Gstm1 Glutathione S-transferase Mu 1 in Rattus norvegicus

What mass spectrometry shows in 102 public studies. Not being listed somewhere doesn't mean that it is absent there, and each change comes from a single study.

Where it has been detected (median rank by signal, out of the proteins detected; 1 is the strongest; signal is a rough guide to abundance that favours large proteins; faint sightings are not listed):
* primary hepatocytes — #4 of 2200 (1 study)
* liver microtissues — #8 of 880 (1 study)
* liver — #18 of 3000 (14 studies, middle half 11 to 69)
* PC12 cells — #28 of 3600 (3 studies, 10 to 56)
* Sertoli cells — #40 of 4400 (1 study)
* cultured neuronal cells — #51 of 6300 (1 study)
* testis — #36 of 3000 (4 studies, 28 to 340)
* ependymal cells — #24 of 1100 (1 study)
* cerebellum molecular layer — #100 of 5100 (1 study)
* prostate — #100 of 3900 (1 study)
* bronchoalveolar lavage fluid — #39 of 470 (1 study)
* ovary — #92 of 2400 (1 study)
* cerebellar white matter — #210 of 4900 (1 study)
* trigeminal ganglion — #210 of 4800 (1 study)
* spermatocytes — #200 of 4300 (1 study)
* hippocampus — #220 of 4000 (11 studies, middle half 160 to 300)
* spinal cord — #280 of 6200 (3 studies, 230 to 780)
* frontal cortex — #280 of 5800 (2 studies, 160 to 400)
* medial prefrontal cortex — #250 of 4500 (1 study)
* neocortex — #240 of 3300 (1 study)
* spinal dorsal horn — #180 of 1700 (1 study)
* visual cortex — #200 of 1900 (1 study)
* cochlea — #220 of 2000 (1 study)
* brain — #310 of 3200 (9 studies, middle half 260 to 450)
* INS-1E cells — #580 of 10000 (1 study)
* spermatids — #430 of 4200 (1 study)
* lung — #490 of 5100 (3 studies, 340 to 520)
* nucleus accumbens — #630 of 5900 (2 studies, 100 to 1200)
* cortical neurons — #510 of 3300 (2 studies, 240 to 780)
* medial amygdala — #640 of 4500 (1 study)
* cerebral cortex — #600 of 3900 (1 study)
* lateral septum — #600 of 3800 (1 study)
* neurointermediate lobe of pituitary — #860 of 7400 (2 studies, 510 to 1200)
* bone marrow mesenchymal stromal cells — #900 of 7300 (1 study)
* spleen — #600 of 2600 (1 study)
* retina — #280 of 520 (2 studies, 240 to 320)
* kidney — #1000 of 6200 (4 studies, 860 to 1200)
* thymus — #800 of 3800 (1 study)
* cerebrospinal fluid — #460 of 990 (1 study)
* skeletal muscle — #820 of 2600 (2 studies, 690 to 940)
* kidney tubules — #1200 of 5900 (1 study)
* right atrium — #1200 of 5700 (1 study)
* right ventricle — #1200 of 5300 (1 study)
* heart — #1100 of 4300 (8 studies, middle half 840 to 1200)
* oligodendrocyte precursor cells — #1000 of 3400 (1 study)
* left ventricle — #1400 of 5400 (1 study)
* left atrium — #1500 of 5600 (1 study)
* colon — #870 of 1800 (1 study)
* urine — #950 of 1900 (1 study)
* heart left ventricle — #1300 of 3300 (2 studies, 1000 to 1500)
* heart primordium — #2100 of 7200 (1 study)
* glomerulus — #2100 of 6200 (1 study)
* cardiomyocytes — #1700 of 4000 (3 studies, 1200 to 1800)
* primitive heart tube — #2300 of 7100 (1 study)
* cardiac fibroblasts — #1600 of 2800 (1 study)
* INS-1 832/13 cells — #1700 of 3200 (1 study)
* RCS cells — #1800 of 3400 (1 study)
* cardiomyocyte-neuron co-culture — #1600 of 2500 (1 study)
* R28 cells — #2700 of 4200 (1 study)
* submandibular gland — #3100 of 4700 (1 study)

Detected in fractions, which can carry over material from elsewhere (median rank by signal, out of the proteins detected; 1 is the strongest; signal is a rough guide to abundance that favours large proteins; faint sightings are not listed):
* primary hepatocytes, culture medium — #9 of 720 (1 study)
* cultured neuronal cells, culture medium — #70 of 2900 (1 study)
* liver, microsomes — #140 of 5400 (1 study)
* PC12 cells, culture medium — #97 of 1600 (2 studies, 10 to 180)
* frontal cortex, synaptosomes — #260 of 6700 (1 study)
* INS-1E cells, cytoplasm — #270 of 6800 (1 study)
* prefrontal cortex, synaptosol — #120 of 850 (1 study)
* hippocampus, synaptoneurosomes — #310 of 3800 (1 study)
* prefrontal cortex, cytosol — #230 of 1200 (2 studies, 230 to 240)
* hippocampus, synaptosomes — #370 of 2100 (1 study)
* striatum, membranes — #400 of 2400 (1 study)
* prefrontal cortex, non-synaptic mitochondria — #270 of 960 (1 study)
* spermatids, manchette — #500 of 1700 (1 study)

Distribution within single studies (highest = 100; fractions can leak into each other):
* liver 100, testis 27, brain 7, lung 3, down to heart 1
* testis 100, lung 12, kidney 6, skeletal muscle 5
* liver 100, testis 37, brain 13, kidney 4
* angiotumoroids 100, microvascular fragment spheroids 51, tumor cell spheroids 16
* fractions of INS-1E cells: cytoplasm 100, whole 33, nucleus 1, membranes 1

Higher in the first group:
* angiotumoroids of primary rat breast tumor cells co-cultured with adipose-derived microvascular fragments in low-attachment culture vs spheroids of primary rat breast tumor cells grown in low-attachment culture | angiotumoroid (tumor cells plus microvascular fragments) vs tumor cell spheroid | 6.2x (n=4)
* angiotumoroids of primary rat breast tumor cells co-cultured with adipose-derived microvascular fragments in low-attachment culture vs spheroids of rat adipose-derived microvascular fragments grown in low-attachment culture | angiotumoroid (tumor cells plus microvascular fragments) vs microvascular fragment spheroid | 1.8x (n=4)
* ventricular heart tissue of 3-week-old rats | Rbm20 knockout vs wild type | 1.9x (n=8)
* liver of adult male Sprague-Dawley rats fed a standard diet | high-dose disulfiram vs control diet | 1.6x (n=8)

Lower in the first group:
* right cerebral cortex of adult rats | MCAO with 7 days reperfusion vs sham | 1.5x (n=4)
* colonic epithelial cells isolated from male Wistar Munich rats | bile acid diet (1% w/w, 10 days) vs control diet | 1.4x (n=5)
* liver of male Sprague-Dawley rats | pork protein diet vs casein diet | 2.6x (n=10)
* liver of adult female Wistar rats | pregnancy (day 18 of gestation) vs non-pregnant | 1.6x (n=7)
* rat PC12 cells (total cell lysate) | ATG5 knockout vs wild type | 1.9x (n=3)

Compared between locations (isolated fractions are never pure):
* Rattus norvegicus brain | synaptic vesicle fraction vs synaptosome fraction | 8.5x lower (n=3)
* Rattus norvegicus | brain vs liver | 8.5x lower (n=3)
* femoral bone tissue of rats | defect callus with scaffold vs contralateral bone, diabetic rats, 21 days | 1.4x lower (n=4)
* Rattus norvegicus INS-1E cells | cytoplasm vs total lysate | 2.4x higher (n=3)
* Rattus norvegicus INS-1E cells | membrane fraction vs total lysate | 45x lower (n=3)
* Rattus norvegicus INS-1E cells | nucleus vs total lysate | 35x lower (n=3)
* Rattus norvegicus | kidney vs liver | 32x lower (n=3)
* Rattus norvegicus | tubules vs glomeruli, after ex vivo perifusion | 3.2x higher (n=3)
* Rattus norvegicus | liver vs brain | 13x higher (n=8, technical repeats)
* Rattus norvegicus | lung vs kidney | 2x higher (n=4)
* Rattus norvegicus | skeletal muscle vs liver, both fresh frozen | 38x lower (n=4)
* Rattus norvegicus | testis vs liver, both fresh frozen | 1.7x higher (n=4)
* Rattus norvegicus | testis vs kidney | 18x higher (n=4)
* Rattus norvegicus | testis vs liver | 2.3x lower (n=3)